**Histone H1.0 (H1-0), Rattus norvegicus [P43278]**

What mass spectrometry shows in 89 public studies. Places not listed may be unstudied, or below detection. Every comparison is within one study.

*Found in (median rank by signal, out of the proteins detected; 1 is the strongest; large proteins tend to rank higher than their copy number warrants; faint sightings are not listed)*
* glomerulus; #24 of 6200 (1 study)
* kidney tubules; #66 of 5900 (1 study)
* cerebellum molecular layer; #140 of 5100 (1 study)
* periodontal ligament; #51 of 600 (1 study)
* lung; #180 of 5100 (3 studies, 100 to 640)
* Sertoli cells; #270 of 4400 (1 study)
* submandibular gland; #300 of 4700 (1 study)
* tendon; #67 of 220 (1 study)
* cerebellar white matter; #340 of 4900 (1 study)
* kidney; #300 of 4000 (6 studies, 200 to 2500)
* trigeminal ganglion; #340 of 4800 (1 study)
* NR8383 cells; #420 of 6000 (1 study)
* spleen; #290 of 2600 (1 study)
* muscle; #250 of 1400 (1 study)
* atrial cardiomyocytes; #450 of 4400 (1 study)
* INS-1E cells; #690 of 10000 (1 study)
* bone marrow mesenchymal stromal cells; #620 of 7300 (1 study)
* skeletal muscle; #390 of 2600 (2 studies, 340 to 450)
* prostate; #490 of 3900 (1 study)
* cultured neuronal cells; #660 of 6300 (1 study)
* tibialis anterior muscle; #220 of 640 (1 study)
* ependymal cells; #310 of 1100 (1 study)
* brain; #560 of 3300 (7 studies, 210 to 1800)
* heart; #480 of 2100 (13 studies, middle half 380 to 510)
* INS-1 cells; #820 of 5000 (1 study)
* spinal cord; #900 of 5500 (4 studies, 190 to 1500)
* nucleus accumbens; #960 of 5900 (2 studies, 710 to 1200)
* cerebral cortex; #810 of 3900 (1 study)
* neurointermediate lobe of pituitary; #1100 of 7400 (2 studies, 570 to 1700)
* hippocampus; #960 of 4600 (8 studies, middle half 770 to 1200)
* heart ventricle; #660 of 2100 (1 study)
* right ventricle; #460 of 1000 (1 study)
* testis; #790 of 3000 (4 studies, 650 to 940)
* cardiomyocytes; #920 of 3500 (2 studies, 860 to 980)
* neocortex; #940 of 3300 (1 study)
* cochlea; #750 of 2000 (1 study)
* cortical neurons; #1100 of 4700 (1 study)
* liver microtissues; #500 of 880 (1 study)
* colon; #740 of 1800 (1 study)
* ovary; #880 of 2400 (1 study)
* heart left ventricle; #1100 of 3300 (4 studies, 630 to 1400)
* cardiomyocyte-neuron co-culture; #950 of 2500 (1 study)
* medial amygdala; #1300 of 4500 (1 study)
* liver; #1100 of 3000 (10 studies, middle half 680 to 1300)
* PC12 cells; #870 of 1900 (1 study)
* spermatids; #1400 of 4200 (1 study)
* spermatocytes; #1500 of 4300 (1 study)
* lateral septum; #1600 of 3800 (1 study)
* oligodendrocyte precursor cells; #1600 of 3400 (1 study)
* INS-1 832/13 cells; #1700 of 3200 (1 study)
* heart primordium; #2600 of 7200 (1 study)
* RCS cells; #1900 of 3400 (1 study)
* frontal cortex; #2700 of 5800 (2 studies, 2000 to 3300)
* medial prefrontal cortex; #2700 of 4500 (1 study)
* primitive heart tube; #3500 of 7100 (1 study)

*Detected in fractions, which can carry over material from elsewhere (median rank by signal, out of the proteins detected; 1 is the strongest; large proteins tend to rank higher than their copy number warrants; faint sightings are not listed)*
* forebrain, nucleus; #13 of 850 (1 study)
* spermatids, manchette; #46 of 1700 (1 study)
* precision-cut lung slices, culture medium; #22 of 220 (1 study)
* INS-1E cells, nucleus; #330 of 9300 (1 study)
* PC12 cells, culture medium; #160 of 1900 (1 study)
* cultured neuronal cells, culture medium; #690 of 2900 (1 study)
* liver, microsomes; #1400 of 5400 (1 study)
* INS-1E cells, membranes; #2200 of 9300 (1 study)

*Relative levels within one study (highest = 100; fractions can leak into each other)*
* lung 100, kidney 76, heart 58, skeletal muscle 40, down to testis 13
* lung 100, kidney 74, skeletal muscle 41, testis 17
* kidney 100, brain 73, liver 42, testis 36
* microvascular fragment spheroids 100, angiotumoroids 72, tumor cell spheroids 19
* fractions of INS-1E cells: nucleus 100, whole 28, membranes 6, cytoplasm 1

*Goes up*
* angiotumoroid (tumor cells plus microvascular fragments) vs tumor cell spheroid, in angiotumoroids of primary rat breast tumor cells co-cultured with adipose-derived microvascular fragments in low-attachment culture vs spheroids of primary rat breast tumor cells grown in low-attachment culture: 3.3× (n=4)
* 7-day myotubes vs undifferentiated myoblasts, in membrane-enriched fraction of rat L6 myoblast cell line differentiated into myotubes: 2.1× (n=3)
* Torin1 vs untreated, wild type, in rat RCS chondrosarcoma cells: 1.8× (n=4)
* Torin1 vs untreated, Fam134a knockout, in rat RCS chondrosarcoma cells: 2.1× (n=4)
* Torin1 vs untreated, Fam134a/b/c triple knockout, in rat RCS chondrosarcoma cells: 1.6× (n=4)
* Torin1 vs untreated, Tex264 knockout, in rat RCS chondrosarcoma cells: 1.9× (n=4)

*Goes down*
* hypoxia-ischemia with placebo vs sham surgery, in right brain hemisphere of postnatal day 7 Wistar rat pups: 2× (n=12)
* pregnancy (day 18 of gestation) vs non-pregnant, in liver of adult female Wistar rats: 1.8× (n=7)

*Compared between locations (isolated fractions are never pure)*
* defect callus with scaffold vs contralateral bone, diabetic rats, 21 days, in femoral bone tissue of rats: 2.3× higher (n=4)
* cytoplasm vs total lysate, in Rattus norvegicus INS-1E cells: 54× lower (n=3)
* membrane fraction vs total lysate, in Rattus norvegicus INS-1E cells: 5.5× lower (n=3)
* nucleus vs total lysate, in Rattus norvegicus INS-1E cells: 3.3× higher (n=3)
* kidney vs liver, in Rattus norvegicus: 1.8× higher (n=3)
* skeletal muscle vs liver, both fresh frozen, in Rattus norvegicus: 3.1× higher (n=4)
* leg muscle vs kidney, in Rattus norvegicus: 1.7× lower (n=4)
* testis vs kidney, in Rattus norvegicus: 4.3× lower (n=4)